## H(+)/Cl(-) exchange transporter 3 (Clcn3), Mus musculus [P51791]

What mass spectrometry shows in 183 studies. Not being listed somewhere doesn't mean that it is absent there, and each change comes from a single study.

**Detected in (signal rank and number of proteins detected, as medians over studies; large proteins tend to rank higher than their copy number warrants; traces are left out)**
* thalamus [#1800 of 8800 (1 study)]
* MH22a cells [#1600 of 6300 (1 study)]
* frontal cortex [#1500 of 5400 (2 studies, 1400 to 1600)]
* reticulocytes [#1300 of 2000 (1 study)]
* retina [#2400 of 6700 (4 studies, 1900 to 2700)]
* corpus callosum [#2100 of 5100 (2 studies, 2000 to 2200)]
* primary neurons [#2900 of 9200 (1 study)]
* GT1-7 cells [#1900 of 3700 (1 study)]
* gastric epithelial cells [#2100 of 4400 (1 study)]
* hippocampal neurons [#2900 of 8000 (1 study)]
* MIN6 cells [#3000 of 8300 (1 study)]
* cardiomyocytes [#2400 of 5500 (1 study)]
* cortical neurons [#2800 of 6500 (4 studies, 2400 to 3900)]
* hippocampus [#2400 of 5100 (22 studies, middle half 2100 to 2800)]
* cerebellum [#2800 of 6600 (5 studies, 1500 to 3600)]
* brain [#2700 of 6000 (25 studies, middle half 2200 to 3200)]
* colon epithelium (Mus musculus with Citrobacter rodentium) [#2800 of 6300 (1 study)]
* mixed forebrain culture [#2000 of 3300 (1 study)]
* T-cell blasts [#2300 of 4100 (1 study)]
* prefrontal cortex [#2900 of 6200 (3 studies, 2100 to 3700)]
* cortico-hippocampal neurons [#2300 of 3800 (1 study)]
* stomach [#3200 of 7100 (1 study)]
* Th17 cells [#2900 of 6000 (1 study)]
* cortical astrocytes [#3100 of 6500 (1 study)]
* striatum [#3100 of 6500 (5 studies, 1200 to 4600)]
* brain endothelial cells [#3300 of 7200 (1 study)]
* Y1 cells [#2300 of 3400 (1 study)]
* cultured hippocampal neurons [#2600 of 4400 (1 study)]
* hypothalamus [#3400 of 7100 (3 studies, 3400 to 4600)]
* pancreatic islets [#3700 of 8500 (2 studies, 2300 to 5200)]
* forebrain [#3500 of 7600 (1 study)]
* kidney [#3200 of 6200 (8 studies, middle half 3100 to 3400)]
* NSC-34 cells [#3200 of 6300 (1 study)]
* cerebral cortex [#3300 of 6500 (8 studies, middle half 2600 to 3900)]
* neural retina [#3300 of 6200 (2 studies, 2900 to 3700)]
* hippocampal graft (Homo sapiens with Mus musculus) [#3600 of 7600 (1 study)]
* podocytes [#3600 of 7400 (1 study)]
* N9 microglia [#3400 of 6300 (1 study)]
* cytotoxic T cells [#3500 of 6800 (3 studies, 3100 to 4100)]
* colon epithelial cells [#3500 of 6800 (3 studies, 2400 to 3600)]
* hepatoma cells [#4100 of 8600 (1 study)]
* Th2 cells [#3700 of 7100 (1 study)]
* spinal cord stem cell cultures [#3100 of 4900 (1 study)]
* kidney tubules [#3500 of 6100 (2 studies, 3200 to 3800)]
* liver-recruited macrophages [#3000 of 4600 (1 study)]
* T cells [#3900 of 7400 (1 study)]
* dentate gyrus [#3100 of 4700 (1 study)]
* hepatocytes [#4000 of 7700 (2 studies, 3900 to 4100)]
* midbrain [#3300 of 5100 (1 study)]
* pancreatic epithelial cells [#3400 of 5400 (1 study)]
* distal colon [#3600 of 6000 (1 study)]
* BV-2 cells [#4200 of 8100 (1 study)]
* ileum [#3700 of 6100 (1 study)]
* CD4+ T cells [#4100 of 7500 (2 studies, 3800 to 4400)]
* lung [#4300 of 8000 (2 studies, 3700 to 4900)]
* large intestine [#4100 of 7300 (1 study)]
* embryonic stem cells [#4000 of 6900 (2 studies, 3700 to 4400)]
* splenic red pulp macrophages [#3900 of 6400 (1 study)]
* microglia [#4300 of 7800 (2 studies, 3200 to 5500)]
* CD8+ T cells [#4300 of 7700 (5 studies, 3800 to 5000)]
* proximal colon [#3800 of 5900 (1 study)]
* ML-1 cells [#4200 of 7000 (1 study)]
* liver [#4300 of 7200 (12 studies, middle half 3700 to 5000)]
* embryonic fibroblasts [#4100 of 6400 (1 study)]
* γδT17 cells [#4000 of 6100 (1 study)]
* jejunum [#4600 of 7600 (2 studies, 2800 to 6300)]
* cultured microglia [#4400 of 7000 (1 study)]
* lymph node T cells [#4400 of 7000 (1 study)]
* Neuro-2a cells [#4600 of 7200 (2 studies, 3800 to 5300)]
* cortex [#4400 of 6700 (1 study)]
* pancreas [#4700 of 7400 (2 studies, 4300 to 5100)]
* astrocytes [#4300 of 6200 (1 study)]
* hematopoietic progenitor cells [#4500 of 6600 (1 study)]
* MutuDC cells [#4500 of 6400 (1 study)]
* intestine [#5100 of 8000 (1 study)]
* intestinal epithelial cells [#4900 of 7300 (1 study)]
* C2C12 cells [#4900 of 7200 (1 study)]
* bone marrow-derived macrophages [#5300 of 8000 (2 studies, 4900 to 5700)]
* IMG microglial cells [#5300 of 7700 (2 studies, 4900 to 5600)]
* spleen [#5500 of 8400 (4 studies, 3700 to 5900)]
* brown adipose tissue [#5500 of 7900 (1 study)]
* colon [#5900 of 8800 (1 study)]
* subcutaneous adipose tissue [#6100 of 8700 (1 study)]

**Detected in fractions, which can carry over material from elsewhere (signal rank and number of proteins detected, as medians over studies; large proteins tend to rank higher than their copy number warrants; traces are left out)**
* T-cell blasts, T-cell immunological synaptosomes [#260 of 3300 (1 study)]
* M1 myeloid leukemia cells, cell surface [#200 of 800 (1 study)]
* brain, extracellular vesicles [#540 of 3700 (1 study)]
* T-cell blasts, exosomes [#560 of 3100 (1 study)]

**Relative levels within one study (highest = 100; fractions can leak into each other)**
* brain 100, kidney 73, liver 40
* BV-2 cells 100, cultured microglia 44, microglia 22
* brain 100, kidney 71, liver 42
* brain 100, stomach 52, kidney 44, lung 42, down to gonadal adipose tissue 19
* dorsal spinal cord 100, dorsal root ganglion 41
* fractions of 4T1 cells: motile vesicles 100, 2800 g pellet 49, blebbisomes 35, large extracellular vesicles 30, down to small extracellular vesicles 19

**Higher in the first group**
* CD19+ B cells sorted from lymph nodes of adult C57BL/6 mice; LPS and IL-4 (24 h) vs naive: 2.4x (n=3)
* splenic CD23+ B cells from mice, purified and stimulated in vitro; TLR9 ligand added vs none, in wild-type B cells stimulated with anti-IgM and anti-CD40: 2x (n=4)
* splenic CD23+ B cells from mice, purified and stimulated in vitro; TLR9 ligand added vs none, in Rock1 knockout B cells stimulated with anti-IgM and anti-CD40: 1.9x (n=4)
* B cells purified from lymph nodes of adult C57BL/6 mice; anti-CD40 + IL-4 (40 h) vs naive: 6.8x (n=3)
* B cells purified from lymph nodes of adult C57BL/6 mice; anti-IgM (40 h) vs naive: 2.5x (n=3)
* B cells purified from lymph nodes of adult C57BL/6 mice; anti-IgM + anti-CD40 (40 h) vs naive: 3.2x (n=3)
* B cells purified from lymph nodes of adult C57BL/6 mice; anti-IgM + anti-CD40 + IL-4 (40 h) vs naive: 4x (n=3)
* B cells purified from lymph nodes of adult C57BL/6 mice; anti-IgM + IL-4 (40 h) vs naive: 4.4x (n=3)
* kidney of C57BL/6J mice; 4 weeks vs 1 week of age: 2x (n=10)
* cultured primary mouse mast cells; IgE and IL-4 vs untreated: quantified only in IgE + IL-4 (n=4)
* cultured primary mouse mast cells; IL-4 and IL-33 vs untreated: quantified only in IL-4 + IL-33 (n=4)
* cultured primary mouse mast cells; IgE, IL-4 and IL-33 vs untreated: quantified only in IgE + IL-4 + IL-33 (n=4)
* neocortex lysate of CD-1 mice; E15.5 vs E14: 2.6x (n=3)
* pancreatic islets of female mice; beta-cell Vps41 knockout vs floxed control: 1.6x (n=3)
* phagosomes isolated from RAW264.7 mouse macrophages; IFN-γ activation vs resting: 2x (n=3)
* sorted male germ cells from mouse testis; zygotene vs leptotene spermatocytes: 4.7x (n=3)
* synaptic membrane fraction from striatum of mice; glutamatergic neuron-specific Fbxo7 knockout vs wild type: 2.7x (n=3)
* murine T cells; hypoxia vs normoxia, wild type: 2.2x (n=4)

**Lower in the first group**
* mouse E14Tg2a embryonic stem cells; 2iL to serum/LIF for 1 day vs 2iL: quantified only in 2iL ground state (n=3)
* mouse E14Tg2a embryonic stem cells; 2iL to serum/LIF for 3 days vs 2iL: quantified only in 2iL ground state (n=3)
* kidney of adult male C57Bl6 mice; 30% caloric restriction vs ad libitum feeding, both with vehicle: quantified only in ad libitum (n=5)
* right ventricle of mice; Pkp2 conditional knockout vs control: 1.3x (n=5)
* small intestinal crypts of young mice; dietary restriction vs ad libitum feeding: 1.6x (n=4)
* sorted male germ cells from mouse testis; early pachytene vs zygotene spermatocytes: 2.7x (n=3)
* spleen of C57BL/6J mice; 4 weeks vs 1 week of age: 1.5x (n=10)

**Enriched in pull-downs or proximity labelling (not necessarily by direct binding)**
* antibody pull-downs from solubilized mouse brain membranes; anti-TMEM9B pull-down from wild-type vs Tmem9b knockout mice: 12x (n=3)
* lysosome immunoprecipitates from liver of adult mice; LysoTag (L+) lysosome IP vs control (L-) IP: 43x (n=3)
* anti-HA lysosome immunoprecipitates from mouse Neuro-2a neuroblastoma cells; TMEM192-3xHA anti-HA LysoIP vs untagged background, cells without human APOE: 900x (n=3)
* streptavidin pull-downs of APEX2-biotinylated proteins from the striatum of adult mice with Anxa1-Cre-targeted dopamine axons; Anxa1-Cre APEX2 pull-down vs Cre-negative control, Lrrk2 G2019S vehicle: 9.6x (n=3)
* streptavidin pull-downs of APEX2-biotinylated proteins from the substantia nigra pars compacta of adult mice with Anxa1-Cre-targeted dopamine neurons; Anxa1-Cre APEX2 pull-down vs Cre-negative control, Lrrk2 G2019S vehicle: quantified only in G2019S vehicle (n=3)

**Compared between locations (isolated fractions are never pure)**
* extracellular vesicles from mouse 4T1 breast cancer cells; MoVes vs small EVs: 5.7x higher (n=3)
* extracellular vesicles from mouse 4T1 breast cancer cells; MoVes vs large EVs: 2.8x higher (n=3)
* Mus musculus; dorsal spinal cord vs dorsal root ganglia: 2.5x higher (n=6)
* Mus musculus; kidney vs brain: 1.4x lower (n=2)
* Mus musculus nuclear extract; kidney vs liver, ZT10: 2.8x higher (n=3)
* Mus musculus; liver vs brain: 2.5x lower (n=2)
* Mus musculus; liver vs brain: 2.4x lower (n=2)
* Mus musculus T-cell blasts; TIS vs parental cell lysate: 47x higher (n=3)
* Mus musculus T-cell blasts; exosomes vs parental cell lysate: 22x higher (n=3)
* Mus musculus T-cell blasts; TIS vs parental cell lysate: 19x higher (n=3)
* Mus musculus T-cell blasts; exosomes vs parental cell lysate: 29x higher (n=3)